Ceramide composition of activated human T cell blasts

T cell blasts were generated by stimulating human peripheral blood mononuclear cells with phytohemagglutinin and interleukin-2. Ceramides, the sphingoid-base plus fatty-acid backbone of sphingomyelins and other sphingolipids, were measured in untreated blasts by reversed-phase LC-MS in negative ion mode.

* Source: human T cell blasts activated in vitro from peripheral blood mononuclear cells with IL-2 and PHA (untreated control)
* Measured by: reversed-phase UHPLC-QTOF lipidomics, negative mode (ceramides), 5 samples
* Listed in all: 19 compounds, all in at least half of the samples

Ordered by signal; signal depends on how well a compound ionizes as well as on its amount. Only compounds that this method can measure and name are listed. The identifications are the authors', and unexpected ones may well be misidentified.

Cer 18:1;O2/24:1; Cer 18:1;O2/16:0; Cer 18:1;O2/24:0; Cer 18:1;O2/22:0; Cer 18:0;O2/24:0; Cer 18:0;O2/16:0; Cer 18:2;O2/22:0; Cer 18:0;O2/22:0; Cer 18:1;O2/18:0; Cer 18:2;O2/16:0; Cer 18:1;O2/14:0; Cer 18:1;O2/20:0; Cer 18:0;O2/18:0; Cer 18:1;O2/15:0; Cer 18:1;O2/17:0; Cer 18:2;O2/18:0; Cer 18:2;O2/20:0; Cer 18:0;O2/14:0.
Cer 18:1;O2/16:0;O: seen in 4 of 5.

Very-long-chain Cer 18:1;O2/24:1 and Cer 18:1;O2/24:0 together match or exceed the palmitoyl species Cer 18:1;O2/16:0. This is a larger share of very-long-chain ceramide than in the Jurkat leukemia line.